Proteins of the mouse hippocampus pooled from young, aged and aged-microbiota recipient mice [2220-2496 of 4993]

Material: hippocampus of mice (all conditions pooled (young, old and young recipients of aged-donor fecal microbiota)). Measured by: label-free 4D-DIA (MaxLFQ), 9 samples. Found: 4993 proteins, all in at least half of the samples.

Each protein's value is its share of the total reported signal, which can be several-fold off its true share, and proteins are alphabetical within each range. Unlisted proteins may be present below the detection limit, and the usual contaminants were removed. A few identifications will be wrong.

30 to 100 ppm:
Alanyl-tRNA editing protein Aarsd1 (Aarsd1) [Q3THG9]; ATP-binding cassette sub-family D member 3 (Abcd3) [P55096]; Putative protein-lysine deacylase ABHD14B (Abhd14b) [Q8VCR7]; BRISC complex subunit Abraxas 2 (Abraxas2) [Q3TCJ1]; Acetyl-CoA carboxylase 1 (Acaca) [Q5SWU9]; Acetyl-coenzyme A synthetase 2-like, mitochondrial (Acss1) [Q99NB1]; Disintegrin and metalloproteinase domain-containing protein 10 (Adam10) [O35598]; Adenylate cyclase type 1 (Adcy1) [O88444]; Adenosine kinase (Adk) [P55264]; Apoptosis-inducing factor 3 (Aifm3) [Q3TY86].
1,5-anhydro-D-fructose reductase (Akr1e2) [Q9DCT1]; RAC-gamma serine/threonine-protein kinase (Akt3) [Q9WUA6]; Dol-P-Glc:Glc(2)Man(9)GlcNAc(2)-PP-Dol alpha-1,2-glucosyltransferase (Alg10b) [Q3UGP8]; Dolichyl-phosphate beta-glucosyltransferase (Alg5) [Q9DB25]; APC membrane recruitment protein 2 (Amer2) [Q8CCJ4]; Ankyrin-1 (Ank1) [Q02357]; Amyloid-beta A4 precursor protein-binding family A member 1 (Apba1) [B2RUJ5]; Arfaptin-1 (Arfip1) [G5E8V9]; Rho GTPase-activating protein 21 (Arhgap21) [Q6DFV3]; Rho GTPase-activating protein 23 (Arhgap23) [Q69ZH9].
Rho GTPase-activating protein 35 (Arhgap35) [Q91YM2]; ADP-ribosylation factor-like protein 2 (Arl2) [Q9D0J4]; Armadillo repeat-containing protein 10 (Armc10) [Q9D0L7]; Asparagine synthetase [glutamine-hydrolyzing] (Asns) [Q61024]; Outer mitochondrial transmembrane helix translocase (Atad1) [Q9D5T0]; Autophagy-related protein 16-1 (Atg16l1) [Q8C0J2]; Autophagy-related protein 2 homolog B (Atg2b) [Q80XK6]; Copper transport protein ATOX1 (Atox1) [O08997]; V-type proton ATPase subunit S1 (Atp6ap1) [Q9R1Q9]; ATP synthase mitochondrial F1 complex assembly factor 1 (Atpaf1) [Q811I0].
Ataxin-2 (Atxn2) [O70305]; Late secretory pathway protein AVL9 homolog (Avl9) [Q80U56]; Brain and acute leukemia cytoplasmic protein (Baalc) [Q8VHV1]; BAG family molecular chaperone regulator 5 (Bag5) [Q8CI32]; B-cell receptor-associated protein 29 (Bcap29) [Q61334]; B-cell lymphoma/leukemia 10 (Bcl10) [Q9Z0H7]; Calcium/calmodulin-dependent protein kinase type II subunit gamma (Camk2g) [Q923T9]; Calcium/calmodulin-dependent protein kinase type IV (Camk4) [P08414]; Calmodulin-regulated spectrin-associated protein 3 (Camsap3) [Q80VC9]; Caprin-1 (Caprin1) [Q60865].
Histone-arginine methyltransferase CARM1 (Carm1) [Q9WVG6]; Coiled-coil domain-containing protein 93 (Ccdc93) [Q7TQK5]; Cyclin-Y (Ccny) [Q8BGU5]; Cadherin-13 (Cdh13) [Q9WTR5]; Cyclin-dependent kinase-like 5 (Cdkl5) [Q3UTQ8]; CUGBP Elav-like family member 1 (Celf1) [P28659]; Cofilin-2 (Cfl2) [P45591]; Chromogranin-A (Chga) [P26339]; CLIP-associating protein 1 (Clasp1) [Q80TV8]; Mitochondrial disaggregase (Clpb) [Q60649].
ATP-dependent Clp protease proteolytic subunit, mitochondrial (Clpp) [O88696]; CKLF-like MARVEL transmembrane domain-containing protein 4 (Cmtm4) [Q8CJ61]; Protein canopy homolog 2 (Cnpy2) [Q9QXT0]; Contactin-associated protein-like 2 (Cntnap2) [Q9CPW0]; Cytochrome c oxidase assembly factor 7 (Coa7) [Q921H9]; Collagen alpha-2(IV) chain (Col4a2) [P08122]; Coatomer subunit gamma-2 (Copg2) [Q9QXK3]; NADPH-dependent 3-demethoxyubiquinone 3-hydroxylase, mitochondrial (Coq7) [P97478]; Carboxypeptidase D (Cpd) [O89001]; Cysteine sulfinic acid decarboxylase (Csad) [Q9DBE0].
CUB and sushi domain-containing protein 1 (Csmd1) [Q923L3]; Casein kinase I isoform epsilon (Csnk1e) [Q9JMK2]; Casein kinase II subunit alpha' (Csnk2a2) [O54833]; Casein kinase II subunit beta (Csnk2b) [P67871]; Transcriptional repressor CTCF (Ctcf) [Q61164]; CTP synthase 1 (Ctps1) [P70698]; Cullin-4B (Cul4b) [A2A432]; Copper homeostasis protein cutC homolog (Cutc) [Q9D8X1]; Disheveled-associated activator of morphogenesis 2 (Daam2) [Q80U19]; Death-associated protein kinase 1 (Dapk1) [Q80YE7].
ATP-dependent RNA helicase DDX3X (Ddx3x) [Q62167]; Probable ATP-dependent RNA helicase DDX46 (Ddx46) [Q569Z5]; ATP-dependent RNA helicase DHX29 (Dhx29) [Q6PGC1]; GTP-binding protein Di-Ras1 (Diras1) [Q91Z61]; DnaJ homolog subfamily A member 4 (Dnaja4) [Q9JMC3]; DnaJ homolog subfamily C member 5 (Dnajc5) [P60904]; Dedicator of cytokinesis protein 3 (Dock3) [Q8CIQ7]; Dedicator of cytokinesis protein 7 (Dock7) [Q8R1A4]; Dedicator of cytokinesis protein 9 (Dock9) [Q8BIK4]; Selenocysteine-specific elongation factor (Eefsec) [Q9JHW4].
Elongation factor-like GTPase 1 (Efl1) [Q8C0D5]; Eukaryotic translation initiation factor 6 (Eif6) [O55135]; ER membrane protein complex subunit 2 (Emc2) [Q9CRD2]; Ephrin type-A receptor 4 (Epha4) [Q03137]; Ephrin type-A receptor 6 (Epha6) [Q62413]; Epoxide hydrolase 1 (Ephx1) [Q9D379]; ELKS/Rab6-interacting/CAST family member 1 (Erc1) [Q99MI1]; ERO1-like protein alpha (Ero1a) [Q8R180]; Exocyst complex component 5 (Exoc5) [Q3TPX4]; FAS-associated factor 1 (Faf1) [P54731].
Protein FAM114A2 (Fam114a2) [Q8VE88]; Protein FAM131B (Fam131b) [Q3TY60]; Protein FAM241B (Fam241b) [Q9D882]; F-box/LRR-repeat protein 15 (Fbxl15) [Q91W61]; F-box only protein 22 (Fbxo22) [Q78JE5]; Fibroblast growth factor 1 (Fgf1) [P61148]; FHF complex subunit HOOK interacting protein 2A (Fhip2a) [Q8CDM8]; Fructosamine-3-kinase (Fn3k) [Q9ER35]; Protein farnesyltransferase/geranylgeranyltransferase type-1 subunit alpha (Fnta) [Q61239]; Protein furry homolog (Fry) [E9Q8I9].
Galactocerebrosidase (Galc) [P54818]; Stalled ribosome sensor GCN1 (Gcn1) [E9PVA8]; FAD-linked sulfhydryl oxidase ALR (Gfer) [P56213]; Glucose-fructose oxidoreductase domain-containing protein 1 (Gfod1) [Q3UHD2]; ADP-ribosylation factor-binding protein GGA1 (Gga1) [Q8R0H9]; Geranylgeranyl pyrophosphate synthase (Ggps1) [Q9WTN0]; GDP-mannose 4,6 dehydratase (Gmds) [Q8K0C9]; Mannose-1-phosphate guanylyltransferase catalytic subunit beta (Gmppb) [Q8BTZ7]; GrpE protein homolog 1, mitochondrial (Grpel1) [Q99LP6]; Histone H1.5 (H1-5) [P43276].
Potassium/sodium hyperpolarization-activated cyclic nucleotide-gated channel 1 (Hcn1) [O88704]; Hepatoma-derived growth factor-related protein 2 (Hdgfl2) [Q3UMU9]; E3 ubiquitin-protein ligase HECTD1 (Hectd1) [Q69ZR2]; Probable E3 ubiquitin-protein ligase HERC4 (Herc4) [Q6PAV2]; Signal peptide peptidase (Hm13) [Q9D8V0]; Heterogeneous nuclear ribonucleoprotein L-like (Hnrnpll) [Q921F4]; Hydroxysteroid dehydrogenase-like protein 2 (Hsdl2) [Q2TPA8]; Serine protease HTRA1 (Htra1) [Q9R118]; Isopentenyl-diphosphate Delta-isomerase 1 (Idi1) [P58044]; Immunoglobulin heavy constant gamma 2B (Ighg2b) [P01867].
Integrin-linked kinase-associated serine/threonine phosphatase 2C (Ilkap) [Q8R0F6]; Inosine-5'-monophosphate dehydrogenase 2 (Impdh2) [P24547]; Integral membrane protein 2B (Itm2b) [O89051]; G protein-activated inward rectifier potassium channel 1 (Kcnj3) [P63250]; Potassium voltage-gated channel subfamily KQT member 2 (Kcnq2) [Q9Z351]; Lysosome-associated membrane glycoprotein 1 (Lamp1) [P11438]; Lysosome-associated membrane glycoprotein 5 (Lamp5) [Q9D387]; Cytosol aminopeptidase (Lap3) [Q9CPY7]; Lipid droplet-associated hydrolase (Ldah) [Q8BVA5]; Leucine-rich repeat and fibronectin type III domain-containing protein 1 (Lrfn1) [Q2WF71].
Leucine-rich repeat-containing protein 4B (Lrrc4b) [P0C192]; U6 snRNA-associated Sm-like protein LSm4 (Lsm4) [Q9QXA5]; Alpha-mannosidase 2C1 (Man2c1) [Q91W89]; Microtubule-associated serine/threonine-protein kinase 3 (Mast3) [Q3U214]; Muscleblind-like protein 2 (Mbnl2) [Q8C181]; Cell surface glycoprotein MUC18 (Mcam) [Q8R2Y2]; Malonyl-CoA-acyl carrier protein transacylase, mitochondrial (Mcat) [Q8R3F5]; Methionine aminopeptidase 1 (Metap1) [Q8BP48]; Malonyl-CoA decarboxylase, mitochondrial (Mlycd) [Q99J39]; Mannosyl-oligosaccharide glucosidase (Mogs) [Q80UM7].
Large ribosomal subunit protein uL2m (Mrpl2) [Q9D773]; Small ribosomal subunit protein mS34 (Mrps34) [Q9JIK9]; Mitochondrial peptide methionine sulfoxide reductase (Msra) [Q9D6Y7]; Mitochondrial amidoxime reducing component 2 (Mtarc2) [Q922Q1]; ATP synthase F(0) complex subunit a (Mtatp6) [P00848]; MYG1 exonuclease (Myg1) [Q9JK81]; Myosin-14 (Myh14) [Q6URW6]; N-alpha-acetyltransferase 50 (Naa50) [Q6PGB6]; Nuclear receptor coactivator 5 (Ncoa5) [Q91W39]; Protein arginine methyltransferase NDUFAF7, mitochondrial (Ndufaf7) [Q9CWG8].
Neudesin (Nenf) [Q9CQ45]; NHS-like protein 2 (Nhsl2) [B1AXH1]; Omega-amidase NIT2 (Nit2) [Q9JHW2]; Neuroligin 4-like (Nlgn4l) [B0F2B4]; Nuclear receptor-binding protein (Nrbp1) [Q99J45]; Cytosolic purine 5'-nucleotidase (Nt5c2) [Q3V1L4]; BDNF/NT-3 growth factors receptor (Ntrk2) [P15209]; NudC domain-containing protein 1 (Nudcd1) [Q6PIP5]; NudC domain-containing protein 2 (Nudcd2) [Q9CQ48]; Nucleoporin Nup37 (Nup37) [Q9CWU9].
Oxysterol-binding protein 2 (Osbp2) [Q5QNQ6]; Oxysterol-binding protein-related protein 2 (Osbpl2) [Q8BX94]; P2Y purinoceptor 12 (P2ry12) [Q9CPV9]; Mitochondrial import inner membrane translocase subunit TIM16 (Pam16) [Q9CQV1]; 3',5'-cyclic-AMP phosphodiesterase 4D (Pde4d) [Q01063]; 3-phosphoinositide-dependent protein kinase 1 (Pdpk1) [Q9Z2A0]; Peroxisomal biogenesis factor 19 (Pex19) [Q8VCI5]; Prefoldin subunit 5 (Pfdn5) [Q9WU28]; CDP-diacylglycerol--glycerol-3-phosphate 3-phosphatidyltransferase, mitochondrial (Pgs1) [Q8BHF7]; Phosphatidylinositol 4-phosphate 5-kinase type-1 alpha (Pip5k1a) [P70182].
Pleckstrin homology domain-containing family G member 5 (Plekhg5) [Q66T02]; Calcium-independent phospholipase A2-gamma (Pnpla8) [Q8K1N1]; Peptidyl-prolyl cis-trans isomerase H (Ppih) [Q9D868]; Protein phosphatase 1F (Ppm1f) [Q8CGA0]; Phosphatidylinositol 3,4,5-trisphosphate-dependent Rac exchanger 1 protein (Prex1) [Q69ZK0]; Proline dehydrogenase 1, mitochondrial (Prodh) [Q9WU79]; Pre-mRNA-processing factor 40 homolog A (Prpf40a) [Q9R1C7]; 26S proteasome non-ATPase regulatory subunit 8 (Psmd8) [Q9CX56]; Prostaglandin E synthase 2 (Ptges2) [Q8BWM0]; Receptor-type tyrosine-protein phosphatase N2 (Ptprn2) [P80560].
Putative peptidyl-tRNA hydrolase PTRHD1 (Ptrhd1) [D3Z4S3]; Pyrroline-5-carboxylate reductase 3 (Pycr3) [Q9DCC4]; Ras-related protein Rab-24 (Rab24) [P35290]; Ras-related protein Rab-30 (Rab30) [Q923S9]; Ral GTPase-activating protein subunit beta (Ralgapb) [Q8BQZ4]; Ran-binding protein 3 (Ranbp3) [Q9CT10]; Probable arginine--tRNA ligase, mitochondrial (Rars2) [Q3U186]; Ras GTPase-activating protein 3 (Rasa3) [Q60790]; Splicing factor 45 (Rbm17) [Q8JZX4]; RalBP1-associated Eps domain-containing protein 1 (Reps1) [O54916].
Mitochondrial Rho GTPase 1 (Rhot1) [Q8BG51]; RILP-like protein 1 (Rilpl1) [Q9JJC6]; RNA-binding protein Ro60 (RO60) [O08848]; Large ribosomal subunit protein uL1 (Rpl10a) [P53026]; Large ribosomal subunit protein eL19 (Rpl19) [P84099]; Ras-related protein R-Ras2 (Rras2) [P62071]; RNA 3'-terminal phosphate cyclase (RtcA) [Q9D7H3]; Sphingosine 1-phosphate receptor 1 (S1pr1) [O08530]; Sacsin (Sacs) [Q9JLC8]; Spliceosome associated factor 3, U4/U6 recycling protein (Sart3) [Q9JLI8].
Lysosome membrane protein 2 (Scarb2) [O35114]; Protein transport protein Sec16A (Sec16a) [E9QAT4]; Septin-6 (Septin6) [Q9R1T4]; Alpha-1-antitrypsin 1-1 (Serpina1a/Serpina1c) [P07758]; Seizure 6-like protein 2 (Sez6l2) [Q4V9Z5]; Splicing factor 3A subunit 1 (Sf3a1) [Q8K4Z5]; Small G protein signaling modulator 2 (Sgsm2) [Q80U12]; SH3 domain-containing kinase-binding protein 1 (Sh3kbp1) [Q8R550]; Serine hydroxymethyltransferase, mitochondrial (Shmt2) [Q9CZN7]; Excitatory amino acid transporter 1 (Slc1a3) [P56564].
Solute carrier family 25 member 33 (Slc25a33) [Q3TZX3]; Long-chain fatty acid transport protein 1 (Slc27a1) [Q60714]; Solute carrier family 2, facilitated glucose transporter member 1 (Slc2a1) [P17809]; Proton myo-inositol cotransporter (Slc2a13) [Q3UHK1]; SLIT and NTRK-like protein 5 (Slitrk5) [Q810B7]; SWI/SNF complex subunit SMARCC2 (Smarcc2) [Q6PDG5]; Structural maintenance of chromosomes protein 1A (Smc1a) [Q9CU62]; U5 small nuclear ribonucleoprotein 200 kDa helicase (Snrnp200) [Q6P4T2]; SPARC-like protein 1 (Sparcl1) [P70663]; Sphingosine kinase 2 (Sphk2) [Q9JIA7].
A-kinase anchor protein SPHKAP (Sphkap) [Q6NSW3]; Protein spire homolog 1 (Spire1) [Q52KF3]; SPRY domain-containing protein 7 (Spryd7) [Q3TFQ1]; SLIT-ROBO Rho GTPase-activating protein 2 (Srgap2) [Q91Z67]; Signal recognition particle subunit SRP54 (Srp54) [P14576]; StAR-related lipid transfer protein 9 (Stard9) [Q80TF6]; Striatin-3 (Strn3) [Q9ERG2]; Synaptotagmin-17 (Syt17) [Q920M7]; Synaptotagmin-5 (Syt5) [Q9R0N5]; Protein TANC2 (Tanc2) [A2A690].
Serine/threonine-protein kinase TAO1 (Taok1) [Q5F2E8]; Threonine--tRNA ligase, mitochondrial (Tars2) [Q3UQ84]; TBC1 domain family member 10A (Tbc1d10a) [P58802]; TBC1 domain family member 9B (Tbc1d9b) [Q5SVR0]; Tight junction protein 1 (Tjp1) [P39447]; Transmembrane 9 superfamily member 4 (Tm9sf4) [Q8BH24]; Transmembrane protein 33 (Tmem33) [Q9CR67]; Protein O-mannosyl-transferase TMTC3 (Tmtc3) [Q8BRH0]; Tenascin (Tnc) [Q80YX1]; Traf2 and NCK-interacting protein kinase (Tnik) [P83510].
Target of Myb1 membrane trafficking protein (Tom1) [O88746]; Trophoblast glycoprotein (Tpbg) [Q9Z0L0]; Trafficking protein particle complex subunit 12 (Trappc12) [Q8K2L8]; Trafficking protein particle complex subunit 4 (Trappc4) [Q9ES56]; Tripartite motif-containing protein 46 (Trim46) [Q7TNM2]; Tetraspanin-7 (Tspan7) [Q62283]; Tetratricopeptide repeat protein 38 (Ttc38) [A3KMP2]; Splicing factor U2AF 65 kDa subunit (U2af2) [P26369]; UDP-N-acetylhexosamine pyrophosphorylase-like protein 1 (Uap1l1) [Q3TW96]; Ubiquitin-like modifier-activating enzyme 6 (Uba6) [Q8C7R4].
Ubiquitin conjugation factor E4 B (Ube4b) [Q9ES00]; Ubiquitin-like protein 4A (Ubl4a) [P21126]; Netrin receptor UNC5A (Unc5a) [Q8K1S4]; Uracil phosphoribosyltransferase homolog (Uprt) [B1AVZ0]; Ubiquitin carboxyl-terminal hydrolase 47 (Usp47) [Q8BY87]; Prefoldin subunit 3 (Vbp1) [P61759]; Vascular cell adhesion protein 1 (Vcam1) [P29533]; Intermembrane lipid transfer protein VPS13A (Vps13a) [Q5H8C4]; Intermembrane lipid transfer protein VPS13C (Vps13c) [Q8BX70]; Vacuolar protein sorting-associated protein 26B (Vps26b) [Q8C0E2].
Vacuolar protein-sorting-associated protein 36 (Vps36) [Q91XD6]; Syndetin (Vps50) [Q8CI71]; Vesicle transport through interaction with t-SNAREs homolog 1A (Vti1a) [O89116]; von Willebrand factor A domain-containing protein 5A (Vwa5a) [Q99KC8]; von Willebrand factor A domain-containing protein 8 (Vwa8) [Q8CC88]; Tryptophan--tRNA ligase, mitochondrial (Wars2) [Q9CYK1]; WASH complex subunit 5 (Washc5) [Q8C2E7]; Actin nucleation-promoting factor WASL (Wasl) [Q91YD9]; WD repeat-containing protein 11 (Wdr11) [Q8K1X1]; WD repeat-containing protein 26 (Wdr26) [Q8C6G8].
WD repeat-containing protein 41 (Wdr41) [Q3UDP0]; WD repeat-containing protein 44 (Wdr44) [Q6NVE8]; WD repeat-containing protein 54 (Wdr54) [Q9R0D8]; Wolframin (Wfs1) [P56695]; 5'-3' exoribonuclease 2 (Xrn2) [Q9DBR1]; Zinc finger SWIM domain-containing protein 8 (Zswim8) [Q3UHH1]; Protein zyg-11 homolog B (Zyg11b) [Q3UFS0].